Escherichia coli ssnA – Putative aminohydrolase SsnA

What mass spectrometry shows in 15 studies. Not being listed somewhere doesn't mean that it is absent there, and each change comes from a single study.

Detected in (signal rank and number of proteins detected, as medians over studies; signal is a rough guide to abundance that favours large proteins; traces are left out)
  biofilm [rank 880 of 2100 (2 studies, 800 to 970)]
  adhered cells [rank 660 of 950 (1 study)]
  cultured cells [rank 1000 of 2000 (8 studies, middle half 780 to 1300)]

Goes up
  Escherichia coli BW25113 cells grown anaerobically in LB with nitrate | tusA deletion vs wild type | quantified only in ΔtusA (n=3)
  Escherichia coli ATCC 25922 cells grown in LB to early stationary phase | corramycin (0.125x MIC) vs DMSO | quantified only in corramycin (n=4)

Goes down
  Escherichia coli W3110 Δrha cells carrying a rhamnose-inducible expression vector, grown in LB | periplasmic hGH production (DsbA signal peptide) vs empty vector | 1.6× (n=3)
  Escherichia coli W3110 Δrha cells carrying a rhamnose-inducible expression vector, grown in LB | periplasmic hGH production (Hbp signal peptide) vs empty vector | 3× (n=3)
  Escherichia coli BW25113 cells grown anaerobically in LB with nitrate | 2,2'-dipyridyl (iron chelation) vs no chelator, in tusA deletion | quantified only in ΔtusA (n=3)
  Escherichia coli BW25113 cells grown in Mueller Hinton broth, stationary phase | tolC ybjP double deletion vs wild type, stationary phase | 4.4× (n=3)
  Escherichia coli K-12 MG1655 cells in late stationary phase LB culture | tsp deletion vs wild type | 1.9× (n=3)

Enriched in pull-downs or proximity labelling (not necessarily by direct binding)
  streptavidin pull-downs from wild-type Escherichia coli cell lysate | Ap3A photoaffinity probe with UV vs beads only | quantified only in Ap3A probe (n=3)
  streptavidin pull-downs from wild-type Escherichia coli cell lysate | Ap3A photoaffinity probe vs control compound con-1 | quantified only in Ap3A probe (n=3)